ESS2 – Splicing factor ESS-2 homolog in Homo sapiens

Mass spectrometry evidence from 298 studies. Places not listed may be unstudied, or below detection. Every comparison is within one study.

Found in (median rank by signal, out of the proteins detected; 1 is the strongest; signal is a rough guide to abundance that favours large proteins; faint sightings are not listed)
- Mast97 cells: rank 2100 of 8700 (1 study)
- HaCaT cells (Homo sapiens with Human alphaherpesvirus 1): rank 1900 of 6600 (1 study)
- peripheral blood leukocytes: rank 1500 of 4100 (1 study)
- MAST109 cells: rank 2300 of 8700 (1 study)
- BE(2)-C cells: rank 1500 of 3500 (1 study)
- NLF cells: rank 1600 of 3600 (1 study)
- LM2 cells: rank 2400 of 7400 (1 study)
- HL-60 cells: rank 2100 of 5600 (2 studies, 1700 to 2500)
- cultured breast cell line: rank 2600 of 6900 (1 study)
- NBL-S cells: rank 2000 of 3900 (1 study)
- RC-K8 cells: rank 2800 of 7800 (1 study)
- endothelial colony forming cells: rank 3000 of 8300 (1 study)
- Flp-In T-REx 293 cells: rank 3000 of 8300 (1 study)
- K562 cells: rank 2700 of 6500 (18 studies, middle half 2200 to 3300)
- KCNR cells: rank 3200 of 8700 (1 study)
- NALM-6 cells: rank 3100 of 8100 (1 study)
- NCI-H929 cells: rank 3300 of 8500 (1 study)
- Burkitt lymphoma tumor: rank 2500 of 4900 (1 study)
- fibroblasts (Homo sapiens with Murine respirovirus): rank 3100 of 7300 (1 study)
- RCC4 cells: rank 2900 of 6300 (1 study)
- KBM-7 cells: rank 3300 of 7500 (1 study)
- 293T cells (Homo sapiens with Severe acute respiratory syndrome coronavirus 2): rank 3300 of 7600 (1 study)
- AMO-1 cells: rank 2700 of 5300 (1 study)
- Ishikawa cells: rank 3100 of 6800 (1 study)
- 293T cells: rank 3300 of 7600 (1 study)
- H460 cells: rank 3100 of 6500 (1 study)
- MIA PaCa-2 cells: rank 3200 of 7000 (3 studies, 2700 to 6000)
- SNU-C5 cells (Homo sapiens with Escherichia coli): rank 3700 of 9100 (1 study)
- SNU-C5 cells: rank 3500 of 8000 (1 study)
- JJN-3 cells: rank 3600 of 8400 (1 study)
- HEK293T cells: rank 3300 of 7000 (21 studies, middle half 2600 to 3900)
- transplanted colon organoids: rank 3300 of 6700 (1 study)
- COR-L24 cells: rank 3700 of 8500 (1 study)
- Kasumi-1 cells: rank 2700 of 4500 (1 study)
- CD4+ T cells: rank 3500 of 7700 (1 study)
- HFFF-TERT fibroblasts (Homo sapiens with Human betaherpesvirus 5): rank 3600 of 7800 (1 study)
- GP2d cells: rank 3200 of 6200 (1 study)
- VL-17A cells: rank 3200 of 6100 (1 study)
- SK-MEL-28 cells: rank 4200 of 11000 (1 study)
- fibroblasts (Homo sapiens with Human betaherpesvirus 5): rank 3400 of 6900 (1 study)
- OCI-Ly1 cells: rank 3700 of 7900 (1 study)
- T-ALL cells: rank 3600 of 7500 (1 study)
- foreskin fibroblasts: rank 4000 of 9000 (1 study)
- LS180 cells: rank 4400 of 11000 (1 study)
- OV231 cells: rank 3600 of 7200 (1 study)
- trophectoderm-like cells: rank 3900 of 8600 (1 study)
- HLE-B3 cells: rank 2900 of 4600 (1 study)
- SK-MEL-239 cells: rank 3000 of 4700 (1 study)
- MD55A3 cells: rank 3800 of 7700 (1 study)
- HEK293 cells: rank 3700 of 7200 (23 studies, middle half 2400 to 4400)
- SUM159PT cells: rank 3600 of 6800 (2 studies, 3600 to 3700)
- 1321N1 cells: rank 4600 of 11000 (1 study)
- MM.1S cells: rank 3900 of 7600 (2 studies, 3600 to 4200)
- Huh7 cells (Homo sapiens with Severe acute respiratory syndrome coronavirus 2): rank 3800 of 7600 (1 study)
- HFFF2 cells (Homo sapiens with Human betaherpesvirus 5): rank 3600 of 6800 (1 study)
- SH-SY5Y cells: rank 4100 of 8600 (8 studies, middle half 3100 to 5100)
- mobilized peripheral blood CD34+ cells: rank 4000 of 8300 (1 study)
- iPSC-derived cardiomyocytes: rank 4700 of 11000 (1 study)
- THP-1 macrophages: rank 3300 of 5500 (1 study)
- SW1990 cells: rank 3700 of 7000 (1 study)
- THP-1 cells: rank 3500 of 6200 (4 studies, 2200 to 4300)
- leukemic stem/progenitor cells: rank 4000 of 7800 (1 study)
- Hep3B2.1-7 cells: rank 3700 of 6600 (1 study)
- DU145 cells: rank 3600 of 6200 (2 studies, 3200 to 4000)
- iPSC-derived neural cells: rank 4200 of 8300 (1 study)
- lymphoma cell lines: rank 4400 of 9100 (1 study)
- MOLT-4 cells: rank 3500 of 5600 (2 studies, 2800 to 4100)
- Ramos cells: rank 3800 of 6800 (1 study)
- OPM-2 cells: rank 4200 of 8100 (1 study)
- D283 Med cells: rank 4600 of 9600 (1 study)
- RKO cells: rank 4000 of 7100 (2 studies, 3200 to 4700)
- A549 cells: rank 4200 of 8000 (5 studies, 3000 to 6500)
- A549-ACE2 cells: rank 3400 of 5100 (1 study)
- MelJuSo cells: rank 3800 of 6700 (1 study)
- osteosarcoma cells: rank 4000 of 7100 (1 study)
- Huh7 cells: rank 4200 of 7900 (6 studies, 3900 to 5500)
- U2OS cells: rank 4200 of 7700 (4 studies, 3500 to 6400)
- A375 cells: rank 4200 of 7900 (2 studies, 3600 to 4800)
- MEL202 R625G-DEG cells: rank 4300 of 7900 (1 study)
- prostate cancer cells: rank 4700 of 9600 (1 study)
- fibroblasts: rank 4200 of 7500 (2 studies, 3200 to 5200)
- LP-1 cells: rank 4400 of 8100 (1 study)
- HEK293T cells (Homo sapiens with Severe acute respiratory syndrome coronavirus 2): rank 3500 of 5200 (1 study)
- bone marrow mesenchymal stem cells: rank 4100 of 7100 (1 study)
- ovarian clear cell carcinoma cells: rank 3800 of 6100 (1 study)
- SK-N-BE(2) cells: rank 3800 of 6000 (1 study)
- PSN1 cells: rank 4600 of 8900 (1 study)
- luminal progenitor cells: rank 3800 of 5800 (1 study)
- KYSE-270 cells: rank 4500 of 8300 (1 study)
- T-REx-293 cells: rank 4700 of 8900 (1 study)
- Caco-2 cells: rank 4200 of 7100 (2 studies, 3400 to 4900)
- Jurkat cells: rank 4300 of 7500 (7 studies, 1700 to 5000)
- U937 cells: rank 4000 of 6400 (3 studies, 2400 to 4200)
- CD34+ hematopoietic stem/progenitor cells: rank 4200 of 7000 (1 study)
- colon organoids: rank 4400 of 7500 (1 study)
- OV81.2 cells: rank 4300 of 7200 (1 study)
- HT-1080 cells: rank 4700 of 8500 (2 studies, 4200 to 5100)
- embryoid bodies: rank 4300 of 7200 (1 study)
- SW620 cells: rank 4500 of 7900 (1 study)
- embryonic stem cells: rank 4600 of 8100 (4 studies, 3000 to 5000)
- Huh7 cells (Homo sapiens with MERS coronavirus): rank 4200 of 6900 (1 study)
- NB1 cells: rank 4700 of 8300 (2 studies, 4100 to 5200)
- hTERT RPE-1 cells: rank 4300 of 7100 (3 studies, 1700 to 5400)
- SNU-423 cells: rank 4200 of 6600 (1 study)
- MV4-11 cells: rank 4200 of 6700 (3 studies, 2800 to 6300)
- Caco-2 cells (Homo sapiens with Severe acute respiratory syndrome coronavirus 2): rank 4000 of 6100 (2 studies, 3200 to 4900)
- testis: rank 3900 of 5700 (1 study)
- induced pluripotent stem cells: rank 4600 of 7800 (8 studies, middle half 4300 to 5300)
- Huh7 cells (Homo sapiens with SARS coronavirus): rank 4100 of 6500 (1 study)
- MDA-MB-231 cells: rank 4400 of 7000 (4 studies, 3600 to 5900)
- SEM cells: rank 4700 of 8100 (1 study)
- KM12C cells: rank 4300 of 6800 (1 study)
- GSC456 glioblastoma stem cells: rank 4400 of 7000 (1 study)
- KM12 cells: rank 4300 of 6700 (1 study)
- HUVEC-CS cells: rank 4000 of 5900 (1 study)
- TIG-3 cells: rank 4300 of 6700 (1 study)
- U1 cells (Homo sapiens with Human immunodeficiency virus 1): rank 4200 of 6400 (1 study)
- cancer cell lines: rank 4400 of 6900 (2 studies, 3900 to 4900)
- NCI-H2030 cells: rank 4200 of 6200 (1 study)
- SW480 cells: rank 4900 of 8500 (2 studies, 4300 to 5500)
- 1BR3-hTERT cells: rank 4600 of 7400 (1 study)
- HAP1 cells: rank 4600 of 7400 (6 studies, 2200 to 5800)
- gastric cancer cell lines: rank 4600 of 7500 (1 study)
- OVCAR-8 cells: rank 4300 of 6600 (1 study)
- dermal microvascular endothelial cells: rank 4300 of 6500 (1 study)
- HCT116 cells: rank 4700 of 7600 (10 studies, middle half 4400 to 5000)
- ARPE-19 cells: rank 4900 of 8300 (1 study)
- Flp-In 293 cells: rank 4700 of 7700 (1 study)
- 22Rv1 cells: rank 4200 of 6100 (2 studies, 3300 to 5100)
- HFFF2 cells: rank 4400 of 6700 (1 study)
- TEX cells: rank 4400 of 6800 (1 study)
- osteoblasts: rank 4600 of 7100 (1 study)
- HT-29 cells: rank 5200 of 9100 (3 studies, 3800 to 6000)
- HepG2 cells: rank 5000 of 8200 (7 studies, 2500 to 5800)
- K029A cells: rank 4400 of 6300 (1 study)
- giant cell tumor of bone cells: rank 4600 of 7000 (1 study)
- HaCaT cells: rank 5000 of 8400 (3 studies, 1800 to 6200)
- SU.86.86 cells: rank 4900 of 7900 (1 study)
- Calu-3 cells: rank 4700 of 7400 (1 study)
- QBI-293 cells: rank 4600 of 7000 (1 study)
- PC-3 cells: rank 4600 of 7000 (4 studies, 1900 to 6200)
- MEG-01 cells: rank 4800 of 7400 (1 study)
- iPSC-derived retinal pigment epithelium: rank 4800 of 7600 (1 study)
- cerebral organoids: rank 4900 of 7800 (1 study)
- HFFF-TERT fibroblasts (Homo sapiens with human cytomegalovirus): rank 4800 of 7300 (1 study)
- Merkel cell carcinoma xenograft tumor (Homo sapiens with Mus musculus): rank 5800 of 11000 (1 study)
- induced neurons: rank 5000 of 7800 (2 studies, 4000 to 5900)
- mesenchymal stem cells: rank 4700 of 6900 (2 studies, 4200 to 5100)
- fibroblasts (Homo sapiens with human cytomegalovirus): rank 4600 of 6600 (1 study)
- SaOS-2 cells: rank 4700 of 7000 (1 study)
- MDA-MB-468 cells: rank 5900 of 11000 (1 study)
- DAOY cells: rank 4800 of 7000 (1 study)
- N/TERT-1 keratinocytes: rank 4700 of 6900 (1 study)
- kidney tubular epithelial cells: rank 5500 of 9200 (1 study)
- hESC-derived organoids: rank 4900 of 7200 (1 study)
- PANC-1 cells: rank 5200 of 8200 (2 studies, 5000 to 5400)
- lentoid bodies: rank 5400 of 8700 (1 study)
- TT cells: rank 5200 of 8100 (1 study)
- MCF-7 cells: rank 5200 of 7900 (8 studies, middle half 4900 to 5300)
- OVCAR-3 cells: rank 5400 of 8700 (2 studies, 4500 to 6300)
- medulloblastoma: rank 5100 of 7700 (2 studies, 4800 to 5400)
- Calu-3 cells (Homo sapiens with Severe acute respiratory syndrome coronavirus 2): rank 5100 of 7400 (2 studies, 5100 to 5200)
- medulloblastoma tumor: rank 5400 of 8300 (1 study)
- HMy2.C1R cells: rank 5300 of 7700 (1 study)
- A549 cells (Homo sapiens with Influenza A virus): rank 5600 of 8800 (2 studies, 5100 to 6200)
- BT-20 cells: rank 5400 of 8100 (1 study)
- HEK293 Flp-In cells: rank 5700 of 8400 (1 study)
- SK-MEL-2 cells: rank 5600 of 8000 (1 study)
- LNCaP cells: rank 6000 of 8800 (1 study)
- DLD-1 cells: rank 6200 of 9300 (2 studies, 6100 to 6400)
- lung: rank 6400 of 9800 (2 studies, 5600 to 7300)

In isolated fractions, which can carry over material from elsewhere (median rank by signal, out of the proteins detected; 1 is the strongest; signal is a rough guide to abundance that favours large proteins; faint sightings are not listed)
- HEK293T cells, microsomes: rank 1300 of 5600 (1 study)
- HEK293 cells, chromatin: rank 1200 of 4500 (1 study)

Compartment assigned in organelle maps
- nucleus: U2OS cells, NCI-H1568 cells, NCI-H1975 cells, NCI-H2009 cells, NCI-H727 cells, Flp-In 293 cells, iNeurons

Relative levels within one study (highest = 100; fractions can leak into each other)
- SUM149PT cells 100, HCC1143 cells 84, HCC38 cells 77, CAL-51 cells 69, down to T47D cells 47
- COR-L24 cells 100, KYSE-270 cells 49, TT cells 38, SU.86.86 cells 37
- HEK293T cells 100, Jurkat cells 43, CAL-33 cells 35, SK-N-AS cells 35
- HEK293T cells 100, HCT116 cells 49, RPE1 cells 36, U2OS cells 33
- PH5CH hepatocytes 100, Hep3B cells 99, Huh7 cells 96, HLF cells 84, down to HuH-1 cells 35
- MIA PaCa-2 cells 100, SW1990 cells 82, HPAC cells 25, AsPC-1 cells 7, down to Panc 10.05 cells 5
- K562 cells 100, U2OS cells 23, HEK293 cells 22, RKO cells 12, down to GAMG cells 2
- PH5CM-LTb1 cells 100, PH5CH cells 100, Hep3B cells 99, Huh7 cells 97, down to HuH-1 cells 35
- fractions of neural stem cells: nucleus 100, whole 33, cytosol 25
- K562 cells 100, MOLM-16 cells 18, NOMO-1 cells 14
- fractions of HEK293T cells: microsomes 100, whole 62, SEC61b-positive ER membrane vesicles 41

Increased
- chromatin fraction of human BLaER1 cells; 24 h after induction vs uninduced, both DMSO vehicle: 1.9× (n=3)
- human HCT116 colorectal cancer cells; CSC-enriched spheroids in serum-free 3D culture vs adherent parental cells in serum-containing medium: 2.9× (n=3)
- human HEK293T cells; chronic heat stress 39 °C for 1 day vs 37 °C, wild type: 1.7× (n=3)
- human HFFF-TERT fibroblasts; MG132 (from 2 h after infection) vs no MG132, in vaccinia virus infection at 12 h: 1.3× (n=3)
- human induced pluripotent stem cells 201B7 vs human dermal fibroblasts HDF1388 in culture; iPSC 201B7 vs parental dermal fibroblasts: 5.7× (n=3)
- human induced pluripotent stem cells differentiated into keratinocytes in culture; passage 0 vs day 17 of differentiation: 2.6× (n=5)

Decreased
- human 1BR3-hTERT immortalized fibroblasts; 6 Gy irradiation (48 h) vs untreated, in PBRM1 knockout cells: 1.5× (n=2)
- human A375 melanoma cells; CR-1-31-B (10 nM, 36 h) vs DMSO: 1.5× (n=4)
- human A549-ACE2 cells; SARS-CoV-2 infection (24 h) vs mock: quantified only in mock 24 h (n=4)
- brain organoids derived from human induced pluripotent stem cells; prototypic OROV BeAn infection vs mock: 3.4× (n=3)
- brain organoids derived from human induced pluripotent stem cells; novel reassortant OROV infection vs mock: 3.2× (n=3)
- human CD4+ T cells infected in vitro with wild-type HIV-1; tazemetostat vs DMSO, wild-type HIV-1 infection: 1.7× (n=6)
- human HCC827 lung adenocarcinoma cells; gefitinib-resistant HCC827/GR vs parental HCC827: 1.7× (n=3)
- human HEK293 cells; BI03058451 (1 µM, 24 h) vs DMSO: 1.4× (n=3)
- human HEK293 cells; cycloheximide (100 µg/ml, 24 h) vs DMSO: 1.4× (n=3)
- human HEK293 cells; CC-885 (1 µM, 24 h) vs DMSO: 1.4× (n=3)
- human HEK293T cells; MARCHF6 knockout vs non-targeting control: 1.5× (n=3)
- human HL-60 acute myeloid leukemia cells; venetoclax-azacitidine resistant subline vs parental: 1.5× (n=4)
- human HT29 colorectal cancer cells; PHD2 and GSTP1 double knockout vs control: 1.8× (n=3)
- human Huh7.5 hepatoma cells transduced with lentivirus; Zika virus infection vs mock, in empty-vector control cells: quantified only in control mock (n=4)
- human Huh7.5 hepatoma cells transduced with lentivirus; dengue virus 2 infection vs mock, in empty-vector control cells: quantified only in control mock (n=5)
- proliferative early-passage human IMR90 lung fibroblasts; Inflachromene (5 days) vs untreated: 1.7× (n=3)
- proliferative early-passage human IMR90 lung fibroblasts; serum starvation (0.01% FBS, 1 day) vs complete medium: 1.9× (n=3)
- induced hepatocytes differentiated from human iPSCs in culture vs human induced pluripotent stem cells; induced hepatocytes vs iPSCs, both control: 1.6× (n=5)
- human hiPSC-derived Ngn2-induced neurons vs human hiPSCs; Ngn2-induced neurons (18 days) vs hiPSCs: 2.3× (n=2)
- H9 human embryonic stem cells differentiating into induced neurons by NGN2 induction; day 1 vs day 0 of neuronal differentiation: 1.3× (n=2)
- H9 human embryonic stem cells differentiating into induced neurons by NGN2 induction; day 4 vs day 0 of neuronal differentiation: 1.3× (n=2)
- H9 human embryonic stem cells differentiating into induced neurons by NGN2 induction; day 8 vs day 0 of neuronal differentiation: 2.1× (n=2)
- H9 human embryonic stem cells differentiating into induced neurons by NGN2 induction; day 10 vs day 0 of neuronal differentiation: 1.9× (n=2)
- H9 human embryonic stem cells differentiating into induced neurons by NGN2 induction; day 12 vs day 0 of neuronal differentiation: 1.4× (n=2)
- human iPSC-derived cells carrying doxycycline-inducible NGN2, cultured feeder-free; day 7 of neuronal induction vs undifferentiated iPSCs: 2.1× (n=3)
- human iPSC-derived cells carrying doxycycline-inducible NGN2, cultured feeder-free; day 14 of neuronal induction vs undifferentiated iPSCs: 2.1× (n=3)
- human induced pluripotent stem cells differentiated into keratinocytes in culture; day 17 of differentiation vs day 0: 2.1× (n=5)
- human iPSC-derived (KOLF2.1J) neurons differentiated for 21 days; H1N1 (MOI 5, 48 h) vs mock infection: 2.2× (n=3)
- human iPSC-derived (KOLF2.1J) neurons differentiated for 21 days; H1N1 (MOI 5, 5 days) vs mock infection: 3.2× (n=3)
- human Ff-I01 iPSCs differentiated into hepatocyte-like cells in 2D culture; day 13 of differentiation vs day 0 iPSCs: 1.4× (n=3)
- human Ff-I01 iPSCs differentiated into hepatocyte-like cells in 2D culture; day 21 of differentiation vs day 0 iPSCs: 2× (n=3)
- human JeKo-1 mantle cell lymphoma cells with CRISPR activation; CTL019 CAR-T cells (3 days) vs no CAR-T cells, non-targeting control: 1.8× (n=3)
- human K029A melanoma cells; chronic BRAF-inhibitor resistant vs parental, both DMSO-treated: 1.4× (n=3)
- NP-40-soluble proteins of human K562 cells; heat shock (0 h recovery) vs mock shock: 1.5× (n=3)
- NP-40-soluble proteins of human K562 cells; heat shock (2 h recovery) vs mock shock: 1.3× (n=3)
- human LNCaP cells; compound T (48 h) vs DMSO: 1.9× (n=3)
- human MCF7 breast cancer cells; STARD7 shRNA knockdown vs control shRNA: 1.8× (n=3)
- human MDA-MB-231 breast cancer cells; palbociclib (7 days) vs DMSO, in serum-containing medium: 1.4× (n=2)
- human PaTu-8988T pancreatic cancer cells; 5 uM brequinar (24 h) vs DMSO: 1.3× (n=3)
- human PC3 cells; compound T (48 h) vs DMSO: 1.6× (n=3)
- human ReNcell neural stem cells differentiated into neurons; day 3 vs day 0 of neuronal induction, 2D culture: 1.4× (n=2)
- human ReNcell neural stem cells differentiated into neurons; day 8 vs day 0 of neuronal induction, 2D culture: 1.6× (n=2)
- human ReNcell neural stem cells differentiated into neurons; day 18 vs day 0 of neuronal induction, 2D culture: 2.2× (n=2)
- in vitro differentiated human SGBS adipocytes; 10 µM TBBPA vs DMSO (8 days): 2.1× (n=4)
- in vitro differentiated human SGBS adipocytes; 10 µM TCBPA vs DMSO (8 days): 2.1× (n=4)
- human SH-SY5Y neuroblastoma cells; retinoic acid then retinoic acid plus TPA in 10% FBS for 6 days vs undifferentiated: 2.1× (n=3)
- human SH-SY5Y neuroblastoma cells; retinoic acid then retinoic acid plus TPA in 3% FBS for 6 days vs undifferentiated: 1.9× (n=3)
- human SH-SY5Y neuroblastoma cells; differentiation for 10 days vs undifferentiated, wild type: 1.5× (n=3)
- human SKBR3 cells; 10-fold excess cysteine vs complete medium (24 h): 1.6× (n=3)
- human SW1222 colorectal cancer cells; hypoxia vs normoxia, both at pH 6.4: 2.1× (n=3)
- PMA-differentiated human THP-1 macrophages; MVA infection (12 h) vs mock-infected (12 h): 1.7× (n=2)
- PMA-differentiated human THP-1 macrophages; MVA infection with cytosine arabinoside (12 h) vs mock-infected (12 h): 1.6× (n=2)

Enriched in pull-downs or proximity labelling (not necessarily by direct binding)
- streptavidin pull-downs of biotinylated proteins from human A549 cells expressing BRD9-TurboID vs streptavidin pull-downs of biotinylated proteins from human A549 cells expressing mCherry-TurboID; BRD9-TurboID vs mCherry-TurboID control: 7.6× (n=3)
- streptavidin pull-downs of biotinylated proteins from human AD-293 cells transiently expressing BirA* fusions, grown with biotin; BirA*-TLK2 pull-down vs BirA* alone: 3.9× (n=9)
- streptavidin pull-downs of proximity-labelled proteins from cultured human cells expressing BirA*; BirA*-FOXB2 BioID vs BirA* alone: quantified only in FOXB2 BioID (n=3)
- BioID streptavidin pull-downs of BirA*-ARGLU1 from human Flp-In T-REx 293 cells vs streptavidin pull-downs of BirA* control from human Flp-In T-REx 293 cells; BirA*-ARGLU1 pull-down vs BirA* alone, both vehicle-treated: 320× (n=2)
- BioID streptavidin pull-downs of BirA*-GR from human Flp-In T-REx 293 cells vs streptavidin pull-downs of BirA* control from human Flp-In T-REx 293 cells; BirA*-GR pull-down vs BirA* alone, both with dexamethasone: 4× (n=2)
- anti-IGF2BP3 or control IgG immunoprecipitates from human HCT116 cells; anti-IGF2BP3 pull-down vs control IgG, DMSO vehicle: quantified only in IGF2BP3 DMSO (n=3)
- APEX proximity-labelling streptavidin pull-downs from human HEK293 cells expressing mu-opioid receptor; EYA4-APEX vs cytosolic APEX: 7.5× (n=3)
- streptavidin pull-downs of biotinylated proteins from human HEK293 Flp-In T-REx cells expressing Myc-UltraID constructs; full-length RNPS1-UltraID vs NLS-UltraID control: quantified only in RNPS1 full-length (n=4)
- streptavidin pull-downs from human HEK293 cells; EHMT2-BirA*Flag pull-down vs BirA*Flag alone: quantified only in EHMT2 BioID (n=3)
- streptavidin pull-downs from human HEK293 cells; BirA*Flag-tLT330 pull-down vs BirA*Flag alone: 4.7× (n=3)
- streptavidin pull-downs from human HEK293 cells; tLT330-BirA*Flag pull-down vs BirA*Flag alone: 5.8× (n=3)
- streptavidin pull-downs of biotinylated proteins from human HEK293T cells; N-terminal BirA-PAX3-FOXO1 proximity labelling vs BirA alone: 6.1× (n=4)
- streptavidin pull-downs of biotinylated proteins from human HEK293T cells; C-terminal BirA-PAX3-FOXO1 proximity labelling vs BirA alone: 8× (n=4)
- streptavidin pull-downs of biotinylated proteins from human HEK293T cells expressing BioID-Myc constructs; BioID-Myc-EYA4 pull-down vs BioID-Myc alone: 3.2× (n=4)
- streptavidin pull-downs of biotinylated proteins from human HEK293T cells expressing miniTurbo fusions; MAFG miniTurbo pull-down (DMSO) vs NLS-miniTurbo control: 10× (n=2)
- anti-GFP pull-downs from human MDA-MB-231 cells expressing SRSF7-GFP vs anti-GFP pull-downs from human MDA-MB-231 cells expressing GFP; SRSF7-GFP pull-down vs GFP alone, both with DMSO-free untreated cells: quantified only in SRSF7-GFP DMSO (n=4)
- streptavidin pull-downs of biotinylated proteins from human MRC-5/hTERT lung fibroblasts expressing TurboID fusions; IRF9-TurboID vs TurboID-GFP, both with IFN-α2 for 20 min: quantified only in IRF9 20 min (n=3)
- neutravidin pull-downs of biotinylated proteins from human NB4 cells expressing BirA ligase; C/EBPα p42-BirA vs BirA alone: 6.5× (n=8)
- neutravidin pull-downs of biotinylated proteins from human NB4 cells expressing BirA ligase; C/EBPα p30-BirA vs BirA alone: 3.6× (n=4)
- streptavidin pull-downs from human U2OS cell lines stably expressing TurboID constructs; TurboID-PML wild type vs TurboID alone: quantified only in PML WT (n=3)
- streptavidin pull-downs from human U2OS cell lines stably expressing TurboID constructs; TurboID-PML 3MAS mutant vs TurboID alone: quantified only in PML 3MAS (n=3)
- streptavidin pull-downs from human U2OS cell lines stably expressing TurboID constructs; TurboID-PML wild type vs TurboID alone, both with arsenic trioxide: quantified only in PML WT ATO (n=3)

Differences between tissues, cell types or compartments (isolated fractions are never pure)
- Homo sapiens CD4+ T cells; nucleus vs cytosol, resting cells: 3.2× higher (n=3)
- Homo sapiens; foreskin fibroblasts vs H9 embryonic stem cells: 1.4× higher (n=3)
- Homo sapiens HEK293F cells; nuclear fraction vs cytoplasmic fraction: 4.9× higher (n=4)
- human HEK293T cells expressing cleavable epitope-tagged SEC61b; microsomes vs cell lysate: 1.5× higher (n=3)
- Homo sapiens; HepG2 cells vs PH5CH hepatocytes: 2.2× lower (n=3)
- human neural stem cells; nucleus vs whole cell input: 3× higher (n=4)
- human neural stem cells; nucleus vs cytosol: 3.9× higher (n=4)

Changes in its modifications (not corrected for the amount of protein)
- S292 phosphorylation (Q96DF8): human 5637 bladder cancer cells; hypoxia and glucose deprivation vs normoxia and glucose-replete: quantified only in 5637 normoxia (n=3)
- S292 phosphorylation (Q96DF8): human OVCAR5 ovarian cancer cells; cisplatin for 24 h vs untreated, V5 control cells: 1.8× lower (n=4)
- S292 phosphorylation (Q96DF8): human OVCAR5 ovarian cancer cells; cisplatin for 24 h vs untreated, V5-CT45 cells: 2.4× lower (n=4)
- S292 phosphorylation (Q96DF8): human retinal pigment epithelial cells; USP7 inhibitor (2 h) vs untreated: 1.6× lower (n=3)
- S292 phosphorylation (Q96DF8): human RPE-1 retinal pigment epithelial cells; DYRK1A(WT)-SFB overexpression vs parental: 1.7× lower (n=4)
- S292 phosphorylation (Q96DF8): differentiated human SGBS adipocytes at day 12 vs human SGBS preadipocytes; differentiated adipocytes (solvent) vs preadipocytes: 1.5× lower (n=4)
- S292 phosphorylation (Q96DF8): human SW-480 colorectal adenocarcinoma cells; LB-100 (4 µM, 12 h) vs untreated: 1.6× lower (n=4)
- S391 phosphorylation (Q96DF8): human RPE-1 retinal pigment epithelial cells; DYRK1A(WT)-SFB overexpression vs parental: 1.9× lower (n=4)
- S391 phosphorylation (Q96DF8): human RPE-1 retinal pigment epithelial cells; kinase-dead DYRK1A(K188R)-SFB vs wild-type DYRK1A-SFB overexpression: 1.5× higher (n=4)
- S391 and/or S395 phosphorylation (Q96DF8): human foreskin fibroblast HFF-1 cells; monkeypox virus infection (12 h) vs mock: 1.9× higher (n=5)
- S391 and/or S395 phosphorylation (Q96DF8): human foreskin fibroblast HFF-1 cells; monkeypox virus infection (24 h) vs mock: 2× higher (n=5)
- S395 phosphorylation (Q96DF8): human RPE-1 retinal pigment epithelial cells; DYRK1A(WT)-SFB overexpression vs parental: 1.6× lower (n=4)
- S395 phosphorylation (Q96DF8): human SW-480 colorectal adenocarcinoma cells; LB-100 (4 µM, 12 h) vs untreated: 2.3× lower (n=4)
- S446 phosphorylation (Q96DF8): human OVCAR5 ovarian cancer cells; cisplatin for 24 h vs untreated, V5 control cells: quantified only in V5 cisplatin 24h (n=4)
- T107 phosphorylation (Q96DF8): human DLD-1 cells; 10% serum (10 min) vs untreated: 22× lower (n=4)
- T386 phosphorylation (Q96DF8): human MCF-7 breast cancer cells; FGF4 (1 h) vs untreated: 2.1× higher (n=3)
- T386 phosphorylation (Q96DF8): human PANC-1 pancreatic carcinoma cells; vvDD-IL2 vaccinia virus infection vs mock: 1.4× higher (n=4)
- T386 phosphorylation (Q96DF8): human RPE-1 retinal pigment epithelial cells; DYRK1A(WT)-SFB overexpression vs parental: 1.9× lower (n=4)
- T386 phosphorylation (Q96DF8): human RPE-1 retinal pigment epithelial cells; kinase-dead DYRK1A(K188R)-SFB vs wild-type DYRK1A-SFB overexpression: 1.3× higher (n=4)
- T386 phosphorylation (Q96DF8): human pluripotent stem cells differentiating into cerebral organoids; 4 days vs 0 min of differentiation: 1.3× higher (n=4)
- T437 phosphorylation (Q96DF8): human RPE-1 retinal pigment epithelial cells; DYRK1A(WT)-SFB overexpression vs parental: 1.5× lower (n=4)
- T437 phosphorylation (Q96DF8): human RPE-1 retinal pigment epithelial cells; kinase-dead DYRK1A(K188R)-SFB vs wild-type DYRK1A-SFB overexpression: 1.3× higher (n=4)
- T450 phosphorylation (Q96DF8): human cardiac myocytes (HCM) in culture; 10% serum (10 min) vs untreated: 24× lower (n=4)
- T450 phosphorylation (Q96DF8): human HepG2 cells; 10% serum (10 min) vs untreated: 1.9× lower (n=4)